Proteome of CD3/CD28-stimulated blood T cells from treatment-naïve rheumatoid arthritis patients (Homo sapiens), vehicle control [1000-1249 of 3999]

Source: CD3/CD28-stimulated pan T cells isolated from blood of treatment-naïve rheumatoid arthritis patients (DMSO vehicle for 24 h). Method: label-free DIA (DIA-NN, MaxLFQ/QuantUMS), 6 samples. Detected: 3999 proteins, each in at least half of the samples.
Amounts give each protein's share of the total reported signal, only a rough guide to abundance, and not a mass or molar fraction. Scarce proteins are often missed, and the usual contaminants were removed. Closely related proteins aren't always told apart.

| Symbol | Protein name | Amount (ppm) |
| --- | --- | --- |
| ITGB1 | Integrin beta-1 | 110 |
| DDX23 | Probable ATP-dependent RNA helicase DDX23 | 110 |
| EIF3M | Eukaryotic translation initiation factor 3 subunit M | 110 |
| METAP2 | Methionine aminopeptidase 2 | 110 |
| RSU1 | Ras suppressor protein 1 | 110 |
| PDHA1 | Pyruvate dehydrogenase E1 component subunit alpha, somatic form, mitochondrial | 110 |
| SMU1 | WD40 repeat-containing protein SMU1 | 110 |
| SRRM1 | Serine/arginine repetitive matrix protein 1 | 110 |
| SLFN5 | Schlafen family member 5 | 100 |
| MTDH | Protein LYRIC | 100 |
| PSMB10 | Proteasome subunit beta type-10 | 100 |
| RSL24D1 | Probable ribosome biogenesis protein RLP24 | 100 |
| NIFK | MKI67 FHA domain-interacting nucleolar phosphoprotein | 100 |
| ECHS1 | Enoyl-CoA hydratase, mitochondrial | 100 |
| SLC25A24 | Mitochondrial adenyl nucleotide antiporter SLC25A24 | 100 |
| DEF6 | Differentially expressed in FDCP 6 homolog | 100 |
| WIPF1 | WAS/WASL-interacting protein family member 1 | 100 |
| SRSF4 | Serine/arginine-rich splicing factor 4 | 100 |
| PRKCA | Protein kinase C alpha type | 100 |
| SLTM | SAFB-like transcription modulator | 100 |
| OXCT1 | Succinyl-CoA:3-ketoacid coenzyme A transferase 1, mitochondrial | 100 |
| ARFGAP3 | ADP-ribosylation factor GTPase-activating protein 3 | 100 |
| PSMB9 | Proteasome subunit beta type-9 | 100 |
| SART3 | Spliceosome associated factor 3, U4/U6 recycling protein | 100 |
| UNC45A | Protein unc-45 homolog A | 100 |
| TRAF1 | TNF receptor-associated factor 1 | 100 |
| POLR2A | DNA-directed RNA polymerase II subunit RPB1 | 100 |
| LSM6 | U6 snRNA-associated Sm-like protein LSm6 | 100 |
| PRKCD | Protein kinase C delta type | 100 |
| LUC7L3 | Luc7-like protein 3 | 100 |
| UHRF1 | E3 ubiquitin-protein ligase UHRF1 | 100 |
| CSNK2A2 | Casein kinase II subunit alpha' | 100 |
| POLD1 | DNA polymerase delta catalytic subunit | 100 |
| MYL6 | Myosin light polypeptide 6 | 100 |
| AZU1 | Azurocidin | 100 |
| RAB2A | Ras-related protein Rab-2A | 100 |
| NIPSNAP1 | Protein NipSnap homolog 1 | 100 |
| TXNL1 | Thioredoxin-like protein 1 | 100 |
| TSNAX | Translin-associated protein X | 100 |
| RPF2 | Ribosome production factor 2 homolog | 100 |
| KIF2A | Kinesin-like protein KIF2A | 100 |
| FLOT1 | Flotillin-1 | 100 |
| SNX17 | Sorting nexin-17 | 100 |
| ARHGAP25 | Rho GTPase-activating protein 25 | 100 |
| CBX5 | Chromobox protein homolog 5 | 100 |
| SEC31A | Protein transport protein Sec31A | 99 |
| SRPRA | Signal recognition particle receptor subunit alpha | 99 |
| PPP1CB | Serine/threonine-protein phosphatase PP1-beta catalytic subunit | 99 |
| ACADM | Medium-chain specific acyl-CoA dehydrogenase, mitochondrial | 99 |
| STK4 | Serine/threonine-protein kinase 4 | 99 |
| DDX47 | Probable ATP-dependent RNA helicase DDX47 | 99 |
| PCNP | PEST proteolytic signal-containing nuclear protein | 99 |
| STT3A | Dolichyl-diphosphooligosaccharide--protein glycosyltransferase subunit STT3A | 98 |
| ACAP1 | Arf-GAP with coiled-coil, ANK repeat and PH domain-containing protein 1 | 98 |
| LRRC59 | Leucine-rich repeat-containing protein 59 | 98 |
| CAMK2D | Calcium/calmodulin-dependent protein kinase type II subunit delta | 98 |
| EMD | Emerin | 97 |
| SLK | STE20-like serine/threonine-protein kinase | 97 |
| CDK6 | Cyclin-dependent kinase 6 | 97 |
| IMPA1 | Inositol monophosphatase 1 | 97 |
| ARFGAP2 | ADP-ribosylation factor GTPase-activating protein 2 | 97 |
| RPS6KA3 | Ribosomal protein S6 kinase alpha-3 | 97 |
| BAX | Apoptosis regulator BAX | 97 |
| FHL1 | Four and a half LIM domains protein 1 | 97 |
| SRP19 | Signal recognition particle 19 kDa protein | 97 |
| NSUN2 | RNA cytosine C(5)-methyltransferase NSUN2 | 97 |
| DOCK2 | Dedicator of cytokinesis protein 2 | 96 |
| TCOF1 | Treacle protein | 96 |
| PRPF40A | Pre-mRNA-processing factor 40 homolog A | 96 |
| SMAP2 | Stromal membrane-associated protein 2 | 96 |
| DDX46 | Probable ATP-dependent RNA helicase DDX46 | 96 |
| HPRT1 | Hypoxanthine-guanine phosphoribosyltransferase | 96 |
| SUMO1 | Small ubiquitin-related modifier 1 | 96 |
| APRT | Adenine phosphoribosyltransferase | 96 |
| ZMPSTE24 | CAAX prenyl protease 1 homolog | 96 |
| PDCD10 | Programmed cell death protein 10 | 96 |
| ARPC3 | Actin-related protein 2/3 complex subunit 3 | 96 |
| ATP6V1H | V-type proton ATPase subunit H | 95 |
| DNPEP | Aspartyl aminopeptidase | 95 |
| UPF1 | Regulator of nonsense transcripts 1 | 95 |
| HDLBP | Vigilin | 95 |
| PSMD4 | 26S proteasome non-ATPase regulatory subunit 4 | 95 |
| WBP11 | WW domain-binding protein 11 | 95 |
| LIMA1 | LIM domain and actin-binding protein 1 | 95 |
| UBE2O | (E3-independent) E2 ubiquitin-conjugating enzyme | 94 |
| PRDX6 | Peroxiredoxin-6 | 94 |
| NHERF1 | Na(+)/H(+) exchange regulatory cofactor NHE-RF1 | 94 |
| YWHAE | 14-3-3 protein epsilon | 94 |
| GPX4 | Phospholipid hydroperoxide glutathione peroxidase GPX4 | 94 |
| VPS35 | Vacuolar protein sorting-associated protein 35 | 94 |
| GZMK | Granzyme K | 94 |
| PAK2 | Serine/threonine-protein kinase PAK 2 | 93 |
| ALOX12 | Polyunsaturated fatty acid lipoxygenase ALOX12 | 93 |
| NGDN | Neuroguidin | 93 |
| SEC23B | Protein transport protein Sec23B | 93 |
| BSG | Basigin | 93 |
| PPP2R1A | Serine/threonine-protein phosphatase 2A 65 kDa regulatory subunit A alpha isoform | 93 |
| ATP6V1B2 | V-type proton ATPase subunit B, brain isoform | 93 |
| APBB1IP | Amyloid beta A4 precursor protein-binding family B member 1-interacting protein | 93 |
| CTSD | Cathepsin D | 93 |
| HDAC2 | Histone deacetylase 2 | 92 |
| NDUFV1 | NADH dehydrogenase [ubiquinone] flavoprotein 1, mitochondrial | 92 |
| AGK | Acylglycerol kinase, mitochondrial | 92 |
| SSR1 | Translocon-associated protein subunit alpha | 92 |
| KRR1 | KRR1 small subunit processome component homolog | 92 |
| CMAS | N-acylneuraminate cytidylyltransferase | 92 |
| TIAL1 | Nucleolysin TIAR | 92 |
| CBLB | E3 ubiquitin-protein ligase CBL-B | 92 |
| CPNE1 | Copine-1 | 92 |
| MTREX | Exosome RNA helicase MTR4 | 92 |
| SEC11A | Signal peptidase complex catalytic subunit SEC11A | 92 |
| USP7 | Ubiquitin carboxyl-terminal hydrolase 7 | 92 |
| NDUFS2 | NADH dehydrogenase [ubiquinone] iron-sulfur protein 2, mitochondrial | 92 |
| GSDMA | Gasdermin-A | 91 |
| CYC1 | Cytochrome c1, heme protein, mitochondrial | 91 |
| TPT1 | Translationally-controlled tumor protein | 91 |
| ADD1 | Alpha-adducin | 91 |
| SLC1A5 | Neutral amino acid transporter B(0) | 91 |
| LTBP1 | Latent-transforming growth factor beta-binding protein 1 | 91 |
| DPM1 | Dolichol-phosphate mannosyltransferase subunit 1 | 91 |
| TBRG4 | FAST kinase domain-containing protein 4 | 91 |
| MAPRE2 | Microtubule-associated protein RP/EB family member 2 | 91 |
| WDR43 | WD repeat-containing protein 43 | 90 |
| TPP2 | Tripeptidyl-peptidase 2 | 90 |
| YTHDF2 | YTH domain-containing family protein 2 | 90 |
| PUF60 | Poly(U)-binding-splicing factor PUF60 | 90 |
| HAT1 | Histone acetyltransferase type B catalytic subunit | 90 |
| DPP3 | Dipeptidyl peptidase 3 | 90 |
| PPP2CA | Serine/threonine-protein phosphatase 2A catalytic subunit alpha isoform | 90 |
| AP2A1 | AP-2 complex subunit alpha-1 | 90 |
| QARS1 | Glutamine--tRNA ligase | 90 |
| DLAT | Dihydrolipoyllysine-residue acetyltransferase component of pyruvate dehydrogenase complex, mitochondrial | 90 |
| CPSF7 | Cleavage and polyadenylation specificity factor subunit 7 | 90 |
| PPAN | Suppressor of SWI4 1 homolog | 90 |
| PGAM5 | Serine/threonine-protein phosphatase PGAM5, mitochondrial | 90 |
| OAS2 | 2'-5'-oligoadenylate synthase 2 | 90 |
| PCYOX1 | Prenylcysteine oxidase 1 | 90 |
| CARS2 | Probable cysteine--tRNA ligase, mitochondrial | 90 |
| PKP1 | Plakophilin-1 | 90 |
| DNAJC7 | DnaJ homolog subfamily C member 7 | 89 |
| CISD1 | CDGSH iron-sulfur domain-containing protein 1 | 89 |
| GLIPR2 | Golgi-associated plant pathogenesis-related protein 1 | 89 |
| TMED7 | Transmembrane emp24 domain-containing protein 7 | 89 |
| ARFGEF1 | Brefeldin A-inhibited guanine nucleotide-exchange protein 1 | 88 |
| EDC4 | Enhancer of mRNA-decapping protein 4 | 88 |
| KIF5B | Kinesin-1 heavy chain | 88 |
| VBP1 | Prefoldin subunit 3 | 88 |
| MYBBP1A | Myb-binding protein 1A | 88 |
| GFPT1 | Glutamine--fructose-6-phosphate aminotransferase [isomerizing] 1 | 88 |
| LETM1 | Mitochondrial proton/calcium exchanger protein | 88 |
| SSR4 | Translocon-associated protein subunit delta | 87 |
| USP39 | Ubiquitin carboxyl-terminal hydrolase 39 | 87 |
| TMA16 | Translation machinery-associated protein 16 | 87 |
| SEMA7A | Semaphorin-7A | 87 |
| GPD2 | Glycerol-3-phosphate dehydrogenase, mitochondrial | 87 |
| MARK2 | Serine/threonine-protein kinase MARK2 | 87 |
| EIF2B1 | Translation initiation factor eIF2B subunit alpha | 87 |
| SERPINA3 | Alpha-1-antichymotrypsin | 87 |
| VAPA | Vesicle-associated membrane protein-associated protein A | 87 |
| GMPS | GMP synthase [glutamine-hydrolyzing] | 87 |
| IK | Protein Red | 87 |
| SRP54 | Signal recognition particle subunit SRP54 | 87 |
| CD40LG | CD40 ligand | 87 |
| CELF2 | CUGBP Elav-like family member 2 | 86 |
| TMX3 | Protein disulfide-isomerase TMX3 | 86 |
| MGST3 | Glutathione S-transferase 3, mitochondrial | 86 |
| NOC3L | Nucleolar complex protein 3 homolog | 86 |
| SAFB | Scaffold attachment factor B1 | 86 |
| CHMP4A | Charged multivesicular body protein 4a | 86 |
| S100A8 | Protein S100-A8 | 86 |
| MTCH2 | Mitochondrial carrier homolog 2 | 86 |
| HSD17B4 | Peroxisomal multifunctional enzyme type 2 | 86 |
| TOMM20 | Mitochondrial import receptor subunit TOM20 homolog | 86 |
| NSA2 | Ribosome biogenesis protein NSA2 homolog | 86 |
| SLC4A1 | Band 3 anion transport protein | 86 |
| SERPINB6 | Serpin B6 | 86 |
| NUP160 | Nuclear pore complex protein Nup160 | 86 |
| RNH1 | Ribonuclease inhibitor | 85 |
| MRPL11 | Large ribosomal subunit protein uL11m | 85 |
| GBP5 | Guanylate-binding protein 5 | 85 |
| MRPL9 | Large ribosomal subunit protein bL9m | 85 |
| NDUFS7 | NADH dehydrogenase [ubiquinone] iron-sulfur protein 7, mitochondrial | 85 |
| LRRFIP1 | Leucine-rich repeat flightless-interacting protein 1 | 85 |
| ARL8B | ADP-ribosylation factor-like protein 8B | 84 |
| EIF4G2 | Eukaryotic translation initiation factor 4 gamma 2 | 84 |
| GTF2I | General transcription factor II-I | 84 |
| TRA2A | Transformer-2 protein homolog alpha | 84 |
| DOCK10 | Dedicator of cytokinesis protein 10 | 84 |
| ERAP1 | Endoplasmic reticulum aminopeptidase 1 | 84 |
| PPM1G | Protein phosphatase 1G | 84 |
| MAPK1 | Mitogen-activated protein kinase 1 | 84 |
| MOGS | Mannosyl-oligosaccharide glucosidase | 84 |
| NDUFA12 | NADH dehydrogenase [ubiquinone] 1 alpha subcomplex subunit 12 | 84 |
| TMED9 | Transmembrane emp24 domain-containing protein 9 | 84 |
| BLVRA | Biliverdin reductase A | 84 |
| CHERP | Calcium homeostasis endoplasmic reticulum protein | 83 |
| ECHDC1 | Ethylmalonyl-CoA decarboxylase | 83 |
| PSMD9 | 26S proteasome non-ATPase regulatory subunit 9 | 83 |
| GNL3 | Guanine nucleotide-binding protein-like 3 | 83 |
| CYFIP1 | Cytoplasmic FMR1-interacting protein 1 | 83 |
| CUL2 | Cullin-2 | 83 |
| VKORC1 | Vitamin K epoxide reductase complex subunit 1 | 83 |
| SEC24C | Protein transport protein Sec24C | 82 |
| ACIN1 | Apoptotic chromatin condensation inducer in the nucleus | 82 |
| RPL7L1 | Ribosomal protein uL30-like | 82 |
| PPP1R18 | Phostensin | 82 |
| SCAMP2 | Secretory carrier-associated membrane protein 2 | 82 |
| YBX3 | Y-box-binding protein 3 | 82 |
| ATP6V1G1 | V-type proton ATPase subunit G 1 | 82 |
| FKBP1A | Peptidyl-prolyl cis-trans isomerase FKBP1A | 82 |
| B2M | Beta-2-microglobulin | 82 |
| RBM4 | RNA-binding protein 4 | 82 |
| CD82 | CD82 antigen | 81 |
| RPL39/RPL39P5 | Large ribosomal subunit protein eL39 | 81 |
| GP1BA | Platelet glycoprotein Ib alpha chain | 81 |
| U2SURP | U2 snRNP-associated SURP motif-containing protein | 81 |
| COPS7B | COP9 signalosome complex subunit 7b | 81 |
| WDR77 | Methylosome protein WDR77 | 81 |
| BYSL | Bystin | 81 |
| EHD4 | EH domain-containing protein 4 | 81 |
| GNAS | Guanine nucleotide-binding protein G(s) subunit alpha isoforms XLas | 80 |
| ARG1 | Arginase-1 | 80 |
| FAM120A | Constitutive coactivator of PPAR-gamma-like protein 1 | 80 |
| VPS4B | Vacuolar protein sorting-associated protein 4B | 80 |
| NUP210 | Nuclear pore membrane glycoprotein 210 | 80 |
| CHD4 | Chromodomain-helicase-DNA-binding protein 4 | 80 |
| IWS1 | Protein IWS1 homolog | 80 |
| EIF5 | Eukaryotic translation initiation factor 5 | 80 |
| GFUS | GDP-L-fucose synthase | 80 |
| CREB1 | Cyclic AMP-responsive element-binding protein 1 | 80 |
| MYO1F | Unconventional myosin-If | 79 |
| JUP | Junction plakoglobin | 79 |
| MTAP | S-methyl-5'-thioadenosine phosphorylase | 79 |
| PIN4 | Peptidyl-prolyl cis-trans isomerase NIMA-interacting 4 | 79 |
| CD81 | CD81 antigen | 79 |
| CD6 | T-cell differentiation antigen CD6 | 79 |
| MMRN1 | Multimerin-1 | 79 |
| ZNF706 | Zinc finger protein 706 | 79 |
| EBP | 3-beta-hydroxysteroid-Delta(8),Delta(7)-isomerase | 79 |
| IARS2 | Isoleucine--tRNA ligase, mitochondrial | 78 |
| PDS5A | Sister chromatid cohesion protein PDS5 homolog A | 78 |
| RPSA | Small ribosomal subunit protein uS2 | 78 |
| HOOK3 | Protein Hook homolog 3 | 78 |
| MOB3A | MOB kinase activator 3A | 78 |
| MTHFD1L | Monofunctional C1-tetrahydrofolate synthase, mitochondrial | 78 |
| IDH3B | Isocitrate dehydrogenase [NAD] subunit beta, mitochondrial | 78 |
| WDR75 | WD repeat-containing protein 75 | 78 |
| SLC25A1 | Tricarboxylate transport protein, mitochondrial | 78 |
| PGM1 | Phosphoglucomutase-1 | 78 |
| TRIR | Telomerase RNA component interacting RNase | 77 |